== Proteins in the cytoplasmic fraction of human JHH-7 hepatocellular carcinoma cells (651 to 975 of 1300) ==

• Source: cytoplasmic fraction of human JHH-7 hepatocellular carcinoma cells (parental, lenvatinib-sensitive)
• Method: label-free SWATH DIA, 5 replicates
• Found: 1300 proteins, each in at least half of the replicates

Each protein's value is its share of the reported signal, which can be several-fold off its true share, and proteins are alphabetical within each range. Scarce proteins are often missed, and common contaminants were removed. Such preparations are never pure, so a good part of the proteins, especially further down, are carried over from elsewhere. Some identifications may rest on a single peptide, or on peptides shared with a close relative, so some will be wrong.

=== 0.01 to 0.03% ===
gene,accession,protein
ABCE1,P61221,ATP-binding cassette sub-family E member 1
ACACA,Q13085,Acetyl-CoA carboxylase 1
ACTL6A,O96019,Actin-like protein 6A
ACTR1A,P61163,Alpha-centractin
ADSS2,P30520,Adenylosuccinate synthetase isozyme 2
ALDOC,P09972,Fructose-bisphosphate aldolase C
ANXA7,P20073,Annexin A7
ARF1,P84077,ADP-ribosylation factor 1
ARHGEF2,Q92974,Rho guanine nucleotide exchange factor 2
ARPC3,O15145,Actin-related protein 2/3 complex subunit 3
ARPC4,P59998,Actin-related protein 2/3 complex subunit 4
ARSB,P15848,Arylsulfatase B
ASS1,P00966,Argininosuccinate synthase
ATP6V1B2,P21281,"V-type proton ATPase subunit B, brain isoform"
BLVRA,P53004,Biliverdin reductase A
BOLA2,Q9H3K6,BolA-like protein 2
CA2,P00918,Carbonic anhydrase 2
CALU,O43852,Calumenin
CAP2,P40123,Adenylyl cyclase-associated protein 2
CAPNS1,P04632,Calpain small subunit 1
CARHSP1,Q9Y2V2,Calcium-regulated heat-stable protein 1
CARS1,P49589,"Cysteine--tRNA ligase, cytoplasmic"
CCDC117,Q8IWD4,Coiled-coil domain-containing protein 117
CDH17,Q12864,Cadherin-17
CHEK2,O96017,Serine/threonine-protein kinase Chk2
CHMP4B,Q9H444,Charged multivesicular body protein 4b
CNN3,Q15417,Calponin-3
COLGALT1,Q8NBJ5,Procollagen galactosyltransferase 1
COPB1,P53618,Coatomer subunit beta
COPS2,P61201,COP9 signalosome complex subunit 2
COPS3,Q9UNS2,COP9 signalosome complex subunit 3
COPS5,Q92905,COP9 signalosome complex subunit 5
COPS7B,Q9H9Q2,COP9 signalosome complex subunit 7b
CORO1C,Q9ULV4,Coronin-1C
CSNK2B,P67870,Casein kinase II subunit beta
CTSA,P10619,Lysosomal protective protein
DCTD,P32321,Deoxycytidylate deaminase
DDAH2,O95865,Putative hydrolase DDAH2
DERA,Q9Y315,Deoxyribose-phosphate aldolase
DHX9,Q08211,ATP-dependent RNA helicase A
DNAJA1,P31689,DnaJ homolog subfamily A member 1
DNAJB1,P25685,DnaJ homolog subfamily B member 1
DNAJC7,Q99615,DnaJ homolog subfamily C member 7
DPP4,P27487,Dipeptidyl peptidase 4
DSTN,P60981,Destrin
DYNC1I2,Q13409,Cytoplasmic dynein 1 intermediate chain 2
DYNLRB1,Q9NP97,Dynein light chain roadblock-type 1
EFTUD2,Q15029,116 kDa U5 small nuclear ribonucleoprotein component
EIF1,P41567,Eukaryotic translation initiation factor 1
EIF2S1,P05198,Eukaryotic translation initiation factor 2 subunit 1
EIF2S2,P20042,Eukaryotic translation initiation factor 2 subunit 2
EIF4A2,Q14240,Eukaryotic initiation factor 4A-II
EIF4A3,P38919,Eukaryotic initiation factor 4A-III
EIF4B,P23588,Eukaryotic translation initiation factor 4B
EIF4EBP1,Q13541,Eukaryotic translation initiation factor 4E-binding protein 1
EIF5,P55010,Eukaryotic translation initiation factor 5
EIF5B,O60841,Eukaryotic translation initiation factor 5B
EIF6,P56537,Eukaryotic translation initiation factor 6
ELAC2,Q9BQ52,Zinc phosphodiesterase ELAC protein 2
ETFA,P13804,"Electron transfer flavoprotein subunit alpha, mitochondrial"
ETFB,P38117,Electron transfer flavoprotein subunit beta
FAM136A,Q96C01,Protein FAM136A
FARSA,Q9Y285,Phenylalanine--tRNA ligase alpha subunit
FSCN1,Q16658,Fascin
FUBP3,Q96I24,Far upstream element-binding protein 3
G3BP1,Q13283,Ras GTPase-activating protein-binding protein 1
GALM,Q96C23,Galactose mutarotase
GBE1,Q04446,"1,4-alpha-glucan-branching enzyme"
GCN1,Q92616,Stalled ribosome sensor GCN1
GFUS,Q13630,GDP-L-fucose synthase
GK3,Q14409,Glycerol kinase 3
GLRX,P35754,Glutaredoxin-1
GOT2,P00505,"Aspartate aminotransferase, mitochondrial"
GSPT1,P15170,Eukaryotic peptide chain release factor GTP-binding subunit ERF3A
H1-10,Q92522,Histone H1.10
HDAC2,Q92769,Histone deacetylase 2
HDLBP,Q00341,Vigilin
HMGB2,P26583,High mobility group protein B2
HNRNPAB,Q99729,Heterogeneous nuclear ribonucleoprotein A/B
HNRNPL,P14866,Heterogeneous nuclear ribonucleoprotein L
HNRNPR,O43390,Heterogeneous nuclear ribonucleoprotein R
HNRNPUL2,Q1KMD3,Heterogeneous nuclear ribonucleoprotein U-like protein 2
HUWE1,Q7Z6Z7,E3 ubiquitin-protein ligase HUWE1
IDE,P14735,Insulin-degrading enzyme
IMPA1,P29218,Inositol monophosphatase 1
IQGAP1,P46940,Ras GTPase-activating-like protein IQGAP1
IQGAP2,Q13576,Ras GTPase-activating-like protein IQGAP2
JPT1,Q9UK76,Jupiter microtubule associated homolog 1
KPNA3,O00505,Importin subunit alpha-4
LAP3,P28838,Cytosol aminopeptidase
LGALS3BP,Q08380,Galectin-3-binding protein
LRBA,P50851,Lipopolysaccharide-responsive and beige-like anchor protein
LSM12,Q3MHD2,Protein LSM12
LSM2,Q9Y333,U6 snRNA-associated Sm-like protein LSm2
LYPLA2,O95372,Acyl-protein thioesterase 2
MAGOHB,Q96A72,Protein mago nashi homolog 2
MAN2B1,O00754,Lysosomal alpha-mannosidase
MAP2K3,P46734,Dual specificity mitogen-activated protein kinase kinase 3
MAP4,P27816,Microtubule-associated protein 4
MARCKS,P29966,Myristoylated alanine-rich C-kinase substrate
ME1,P48163,NADP-dependent malic enzyme
MOV10,Q9HCE1,Helicase MOV-10
MRI1,Q9BV20,Methylthioribose-1-phosphate isomerase
MSH2,P43246,DNA mismatch repair protein Msh2
NACA,E9PAV3,"Nascent polypeptide-associated complex subunit alpha, muscle-specific form"
NAMPT,P43490,Nicotinamide phosphoribosyltransferase
NIT2,Q9NQR4,Omega-amidase NIT2
NME1,P15531,Nucleoside diphosphate kinase A
NMT1,P30419,Glycylpeptide N-tetradecanoyltransferase 1
PAK2,Q13177,Serine/threonine-protein kinase PAK 2
PCNP,Q8WW12,PEST proteolytic signal-containing nuclear protein
PDLIM1,O00151,PDZ and LIM domain protein 1
PES1,O00541,Pescadillo homolog
PLIN2,Q99541,Perilipin-2
PLS3,P13797,Plastin-3
PM20D2,Q8IYS1,Xaa-Arg dipeptidase
PPFIA1,Q13136,Liprin-alpha-1
PPM1F,P49593,Protein phosphatase 1F
PPP1R7,Q15435,Protein phosphatase 1 regulatory subunit 7
PPP2CA,P67775,Serine/threonine-protein phosphatase 2A catalytic subunit alpha isoform
PRMT5,O14744,Protein arginine N-methyltransferase 5
PRPF19,Q9UMS4,Pre-mRNA-processing factor 19
PRPF31,Q8WWY3,U4/U6 small nuclear ribonucleoprotein Prp31
PTMS,P20962,Parathymosin
PTPN11,Q06124,Tyrosine-protein phosphatase non-receptor type 11
PYCR3,Q53H96,Pyrroline-5-carboxylate reductase 3
RAB1A,P62820,Ras-related protein Rab-1A
RAC1,P63000,Ras-related C3 botulinum toxin substrate 1
RAD23A,P54725,UV excision repair protein RAD23 homolog A
RANBP3,Q9H6Z4,Ran-binding protein 3
RBBP4,Q09028,Histone-binding protein RBBP4
RBP2,P50120,Retinol-binding protein 2
REXO2,Q9Y3B8,"Oligoribonuclease, mitochondrial"
RPL36AL,Q969Q0,Ribosomal protein eL42-like
RTRAF,Q9Y224,"RNA transcription, translation and transport factor protein"
SCIN,Q9Y6U3,Scinderin
SDSL,Q96GA7,Serine dehydratase-like
SEC23A,Q15436,Protein transport protein Sec23A
SEC31A,O94979,Protein transport protein Sec31A
SEPTIN2,Q15019,Septin-2
SF3A3,Q12874,Splicing factor 3A subunit 3
SFPQ,P23246,"Splicing factor, proline- and glutamine-rich"
SPR,P35270,Sepiapterin reductase
SRP9,P49458,Signal recognition particle 9 kDa protein
SRPRA,P08240,Signal recognition particle receptor subunit alpha
SRSF3,P84103,Serine/arginine-rich splicing factor 3
SSRP1,Q08945,FACT complex subunit SSRP1
STAT1,P42224,Signal transducer and activator of transcription 1-alpha/beta
STAT3,P40763,Signal transducer and activator of transcription 3
SUMF2,Q8NBJ7,Inactive C-alpha-formylglycine-generating enzyme 2
SUPT16H,Q9Y5B9,FACT complex subunit SPT16
SUPT5H,O00267,Transcription elongation factor SPT5
TCOF1,Q13428,Treacle protein
TMPO,P42166,"Lamina-associated polypeptide 2, isoform alpha"
TOM1,O60784,Target of Myb1 membrane trafficking protein
TPP1,O14773,Tripeptidyl-peptidase 1
TRMT112,Q9UI30,Multifunctional methyltransferase subunit TRM112-like protein
TST,Q16762,Thiosulfate sulfurtransferase
TWF1,Q12792,Twinfilin-1
TXNDC12,O95881,Thioredoxin domain-containing protein 12
UBA3,Q8TBC4,NEDD8-activating enzyme E1 catalytic subunit
UBE2L3,P68036,Ubiquitin-conjugating enzyme E2 L3
UBE2V1,Q13404,Ubiquitin-conjugating enzyme E2 variant 1
VPS35,Q96QK1,Vacuolar protein sorting-associated protein 35
XPNPEP1,Q9NQW7,Xaa-Pro aminopeptidase 1
XPO7,Q9UIA9,Exportin-7
XPOT,O43592,Exportin-T
ZC3HAV1,Q7Z2W4,Zinc finger CCCH-type antiviral protein 1
ZYX,Q15942,Zyxin

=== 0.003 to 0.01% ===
gene,accession,protein name
ABCF1,Q8NE71,ATP-binding cassette sub-family F member 1
ACOT1,Q86TX2,Acyl-coenzyme A thioesterase 1
ANXA3,P12429,Annexin A3
AP3B1,O00203,AP-3 complex subunit beta-1
AP3M1,Q9Y2T2,AP-3 complex subunit mu-1
ARPC5L,Q9BPX5,Actin-related protein 2/3 complex subunit 5-like protein
ARSA,P15289,Arylsulfatase A
ASB9,Q96DX5,Ankyrin repeat and SOCS box protein 9
ATP5F1B,P06576,"ATP synthase F(1) complex subunit beta, mitochondrial"
ATXN2L,Q8WWM7,Ataxin-2-like protein
BAX,Q07812,Apoptosis regulator BAX
BDH2,Q9BUT1,Dehydrogenase/reductase SDR family member 6
BID,P55957,BH3-interacting domain death agonist
BLVRB,P30043,Flavin reductase (NADPH)
BPNT1,O95861,"3'(2'),5'-bisphosphate nucleotidase 1"
BTF3,P20290,Transcription factor BTF3
BUB3,O43684,Mitotic checkpoint protein BUB3
C11orf54,Q9H0W9,Ester hydrolase C11orf54
CASP3,P42574,Caspase-3
CAST,P20810,Calpastatin
CDK1,P06493,Cyclin-dependent kinase 1
CIAO1,O76071,Probable cytosolic iron-sulfur protein assembly protein CIAO1
CIAO2A,Q9H5X1,Cytosolic iron-sulfur assembly component 2A
CLTA,P09496,Clathrin light chain A
COASY,Q13057,Bifunctional coenzyme A synthase
COMT,P21964,Catechol O-methyltransferase
COPS8,Q99627,COP9 signalosome complex subunit 8
CORO7,P57737,Coronin-7
CPSF6,Q16630,Cleavage and polyadenylation specificity factor subunit 6
CREG1,O75629,Protein CREG1
CRK,P46108,Adapter molecule crk
DCTN1,Q14203,Dynactin subunit 1
DCTN4,Q9UJW0,Dynactin subunit 4
DDX19B,Q9UMR2,ATP-dependent RNA helicase DDX19B
DDX39A,O00148,ATP-dependent RNA helicase DDX39A
DDX46,Q7L014,Probable ATP-dependent RNA helicase DDX46
DEK,P35659,Protein DEK
DLD,P09622,"Dihydrolipoyl dehydrogenase, mitochondrial"
DNAJC8,O75937,DnaJ homolog subfamily C member 8
DRG1,Q9Y295,Developmentally-regulated GTP-binding protein 1
DUSP3,P51452,Dual specificity protein phosphatase 3
DUT,P33316,"Deoxyuridine 5'-triphosphate nucleotidohydrolase, mitochondrial"
DYNC1LI1,Q9Y6G9,Cytoplasmic dynein 1 light intermediate chain 1
ECHS1,P30084,"Enoyl-CoA hydratase, mitochondrial"
EEF1E1,O43324,Eukaryotic translation elongation factor 1 epsilon-1
EIF1AX,P47813,"Eukaryotic translation initiation factor 1A, X-chromosomal"
EIF2B1,Q14232,Translation initiation factor eIF2B subunit alpha
EIF3H,O15372,Eukaryotic translation initiation factor 3 subunit H
EIF4H,Q15056,Eukaryotic translation initiation factor 4H
ELAVL1,Q15717,ELAV-like protein 1
ENOPH1,Q9UHY7,Enolase-phosphatase E1
ERO1A,Q96HE7,ERO1-like protein alpha
EXOSC4,Q9NPD3,Exosome complex component RRP41
FAH,P16930,Fumarylacetoacetase
FH,P07954,"Fumarate hydratase, mitochondrial"
FKBP5,Q13451,Peptidyl-prolyl cis-trans isomerase FKBP5
FOXK1,P85037,Forkhead box protein K1
G3BP2,Q9UN86,Ras GTPase-activating protein-binding protein 2
GALE,Q14376,UDP-glucose 4-epimerase
GCHFR,P30047,GTP cyclohydrolase 1 feedback regulatory protein
GCLC,P48506,Glutamate--cysteine ligase catalytic subunit
GGH,Q92820,Gamma-glutamyl hydrolase
GMPPB,Q9Y5P6,Mannose-1-phosphate guanylyltransferase catalytic subunit beta
GOPC,Q9HD26,Golgi-associated PDZ and coiled-coil motif-containing protein
GTF2B,Q00403,Transcription initiation factor IIB
GTF2I,P78347,General transcription factor II-I
HAAO,P46952,"3-hydroxyanthranilate 3,4-dioxygenase"
HCFC1,P51610,Host cell factor 1
HDDC3,Q8N4P3,"Guanosine-3',5'-bis(diphosphate) 3'-pyrophosphohydrolase MESH1"
HEATR3,Q7Z4Q2,HEAT repeat-containing protein 3
HMGCS1,Q01581,"Hydroxymethylglutaryl-CoA synthase, cytoplasmic"
HNRNPDL,O14979,Heterogeneous nuclear ribonucleoprotein D-like
HNRNPF,P52597,Heterogeneous nuclear ribonucleoprotein F
HSPA14,Q0VDF9,Heat shock 70 kDa protein 14
HSPA4L,O95757,Heat shock 70 kDa protein 4L
IPO7,O95373,Importin-7
IPO9,Q96P70,Importin-9
IRGQ,Q8WZA9,Immunity-related GTPase family Q protein
ITPA,Q9BY32,Inosine triphosphate pyrophosphatase
JUP,P14923,Junction plakoglobin
KLC1,Q07866,Kinesin light chain 1
LARP7,Q4G0J3,La-related protein 7
LGALS2,P05162,Galectin-2
LPP,Q93052,Lipoma-preferred partner
LSM5,Q9Y4Y9,U6 snRNA-associated Sm-like protein LSm5
MAPK3,P27361,Mitogen-activated protein kinase 3
MAT1A,Q00266,S-adenosylmethionine synthase isoform type-1
MCMBP,Q9BTE3,Mini-chromosome maintenance complex-binding protein
METTL1,Q9UBP6,tRNA (guanine-N(7)-)-methyltransferase
MMS19,Q96T76,MMS19 nucleotide excision repair protein homolog
MTREX,P42285,Exosome RNA helicase MTR4
MVP,Q14764,Major vault protein
MYH14,Q7Z406,Myosin-14
NAGA,P17050,Alpha-N-acetylgalactosaminidase
NDRG1,Q92597,Protein NDRG1
NPC2,P61916,NPC intracellular cholesterol transporter 2
NT5C2,P49902,Cytosolic purine 5'-nucleotidase
NT5C3A,Q9H0P0,Cytosolic 5'-nucleotidase 3A
OAT,P04181,"Ornithine aminotransferase, mitochondrial"
OSGEP,Q9NPF4,tRNA N6-adenosine threonylcarbamoyltransferase
PAFAH1B1,P43034,Platelet-activating factor acetylhydrolase IB subunit beta
PAH,P00439,Phenylalanine-4-hydroxylase
PDXDC1,Q6P996,Pyridoxal-dependent decarboxylase domain-containing protein 1
PEA15,Q15121,Astrocytic phosphoprotein PEA-15
PFKL,P17858,"ATP-dependent 6-phosphofructokinase, liver type"
PIN1,Q13526,Peptidyl-prolyl cis-trans isomerase NIMA-interacting 1
PLBD2,Q8NHP8,Putative phospholipase B-like 2
PLOD3,O60568,Multifunctional procollagen lysine hydroxylase and glycosyltransferase LH3
PMM2,O15305,Phosphomannomutase 2
PPME1,Q9Y570,Protein phosphatase methylesterase 1
PPP1CB,P62140,Serine/threonine-protein phosphatase PP1-beta catalytic subunit
PPP1R14B,Q96C90,Protein phosphatase 1 regulatory subunit 14B
PPP4C,P60510,Serine/threonine-protein phosphatase 4 catalytic subunit
PPP4R2,Q9NY27,Serine/threonine-protein phosphatase 4 regulatory subunit 2
PPP5C,P53041,Serine/threonine-protein phosphatase 5
PPT1,P50897,Palmitoyl-protein thioesterase 1
PREP,P48147,Prolyl endopeptidase
PRRC1,Q96M27,Protein PRRC1
PSMD10,O75832,26S proteasome non-ATPase regulatory subunit 10
PUF60,Q9UHX1,Poly(U)-binding-splicing factor PUF60
PUS7,Q96PZ0,Pseudouridylate synthase 7 homolog
PYM1,Q9BRP8,Partner of Y14 and mago
RAB14,P61106,Ras-related protein Rab-14
RBX1,P62877,E3 ubiquitin-protein ligase RBX1
RNMT,O43148,mRNA cap guanine-N(7) methyltransferase
RTCA,O00442,RNA 3'-terminal phosphate cyclase
SERPINB6,P35237,Serpin B6
SF1,Q15637,Splicing factor 1
SH3GL1,Q99961,Endophilin-A2
SMC2,O95347,Structural maintenance of chromosomes protein 2
SMN1,Q16637,Survival motor neuron protein
SNU13,P55769,NHP2-like protein 1
SPINK1,P00995,Serine protease inhibitor Kazal-type 1
SPTBN1,Q01082,"Spectrin beta chain, non-erythrocytic 1"
SRC,P12931,Proto-oncogene tyrosine-protein kinase Src
SRSF2,Q01130,Serine/arginine-rich splicing factor 2
STARD10,Q9Y365,START domain-containing protein 10
STX7,O15400,Syntaxin-7
THUMPD1,Q9NXG2,THUMP domain-containing protein 1
TNPO3,Q9Y5L0,Transportin-3
TRAP1,Q12931,"Heat shock protein 75 kDa, mitochondrial"
TRAPPC3,O43617,Trafficking protein particle complex subunit 3
TRIP13,Q15645,Pachytene checkpoint protein 2 homolog
TRMT1,Q9NXH9,tRNA (guanine(26)-N(2))-dimethyltransferase
TUFM,P49411,"Elongation factor Tu, mitochondrial"
UBA5,Q9GZZ9,Ubiquitin-like modifier-activating enzyme 5
UBQLN4,Q9NRR5,Ubiquilin-4
UBR4,Q5T4S7,E3 ubiquitin-protein ligase UBR4
UMPS,P11172,Uridine 5'-monophosphate synthase
UPF1,Q92900,Regulator of nonsense transcripts 1
UROD,P06132,Uroporphyrinogen decarboxylase
VPS4A,Q9UN37,Vacuolar protein sorting-associated protein 4A
XPO5,Q9HAV4,Exportin-5
ZC3H15,Q8WU90,Zinc finger CCCH domain-containing protein 15
ZPR1,O75312,Zinc finger protein ZPR1
ZRANB2,O95218,Zinc finger Ran-binding domain-containing protein 2